Thiol peroxidase (tpx), Helicobacter pylori

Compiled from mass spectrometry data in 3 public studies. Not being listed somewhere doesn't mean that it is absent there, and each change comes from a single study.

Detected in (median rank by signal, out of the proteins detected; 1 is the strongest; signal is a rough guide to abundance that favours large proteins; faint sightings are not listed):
• cultured cells  #25 of 1100 (3 studies, 20 to 27)

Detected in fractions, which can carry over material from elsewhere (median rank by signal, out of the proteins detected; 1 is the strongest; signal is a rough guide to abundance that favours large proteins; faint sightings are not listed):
• cultured cells, shaving supernatant  #46 of 800 (1 study)

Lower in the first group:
• trypsin shaving vs no trypsin, 20 min, unfixed cells [shaving supernatant of live Helicobacter pylori strain J99 cells]: 1.8× (n=4)
• trypsin shaving vs no trypsin, 30 min, unfixed cells [shaving supernatant of live Helicobacter pylori strain J99 cells]: 1.8× (n=4)
• tpx deletion vs wild type [Helicobacter pylori 26695 cultured to stationary phase]: quantified only in wild type (n=3)

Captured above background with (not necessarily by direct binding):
• Metro-P1 probe pull-down vs DMSO [avidin pull-downs of probe-labelled Helicobacter pylori 26695 cells]: 2.2× (n=3)
• Metro-P3 probe pull-down vs DMSO [avidin pull-downs of probe-labelled Helicobacter pylori 26695 cells]: 18× (n=2)